Title: Sus scrofa LOC100523213 (Ig-like domain-containing protein)

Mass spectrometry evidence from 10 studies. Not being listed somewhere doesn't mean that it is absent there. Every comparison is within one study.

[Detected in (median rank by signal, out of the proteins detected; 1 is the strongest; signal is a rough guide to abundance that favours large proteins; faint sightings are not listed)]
  lung	#18 of 4600 (1 study)
  blood serum	#81 of 320 (1 study)
  ileal contents	#79 of 270 (1 study)
  cerebrospinal fluid	#190 of 740 (1 study)
  fermented sausage (Sus scrofa with Lactococcus lactis)	#450 of 1900 (1 study)
  proximal colon	#690 of 3500 (1 study)
  liver	#880 of 5600 (1 study)
  distal colon	#690 of 3200 (1 study)
  lung	#1300 of 6100 (1 study)
  duodenum	#1300 of 3500 (1 study)
  ileum	#1300 of 3300 (1 study)
  stomach pylorus	#1200 of 3000 (1 study)
  stomach fundus	#1100 of 2400 (1 study)
  cecum	#1400 of 3500 (1 study)
  jejunum	#1900 of 3500 (1 study)

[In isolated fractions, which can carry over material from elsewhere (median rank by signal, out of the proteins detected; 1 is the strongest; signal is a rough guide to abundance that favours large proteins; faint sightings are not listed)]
  blood plasma, depleted of abundant proteins	#85 of 1100 (1 study)
  blood serum, depleted of abundant proteins	#100 of 390 (1 study)

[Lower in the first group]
  born to hyperglycemic mothers vs born to normoglycemic mothers, in liver of 3-day-old wild-type piglets: 2.2-fold (n=9)